**Sp100 (SP100 nuclear antigen), Rattus norvegicus [A0A8I6GKN6]**

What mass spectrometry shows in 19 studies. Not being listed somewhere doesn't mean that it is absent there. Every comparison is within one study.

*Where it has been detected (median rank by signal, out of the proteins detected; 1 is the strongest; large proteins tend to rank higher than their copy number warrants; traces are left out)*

skeletal muscle	no. 760 of 3400 (1 study)
lung	no. 1500 of 7600 (2 studies, 980 to 2000)
atrial cardiomyocytes	no. 1300 of 4400 (1 study)
testis	no. 1900 of 5600 (1 study)
prostate	no. 1900 of 3900 (1 study)
submandibular gland	no. 2200 of 4700 (1 study)
glomerulus	no. 2700 of 6200 (1 study)
R28 cells	no. 2300 of 4200 (1 study)
neurointermediate lobe of pituitary	no. 3300 of 7400 (2 studies, 2900 to 3700)
thymus	no. 2400 of 3800 (1 study)
NR8383 cells	no. 3000 of 6000 (1 study)
heart left ventricle	no. 2600 of 3900 (1 study)
heart	no. 3400 of 6400 (3 studies, 2700 to 4100)
kidney	no. 3700 of 7300 (3 studies, 1400 to 4800)
bone marrow mesenchymal stromal cells	no. 3700 of 7300 (1 study)
right atrium	no. 3900 of 5700 (1 study)
kidney tubules	no. 4000 of 5900 (1 study)

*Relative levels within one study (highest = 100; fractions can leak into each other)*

skeletal muscle 100, lung 67, kidney 48, testis 30

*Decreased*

3 days of differentiation vs undifferentiated myoblasts — membrane-enriched fraction of rat L6 myoblast cell line differentiated into myotubes — 1.7× (n=3)
7-day myotubes vs undifferentiated myoblasts — membrane-enriched fraction of rat L6 myoblast cell line differentiated into myotubes — 1.7× (n=3)

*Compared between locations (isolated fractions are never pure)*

leg muscle vs kidney — Rattus norvegicus — 2.2× higher (n=4)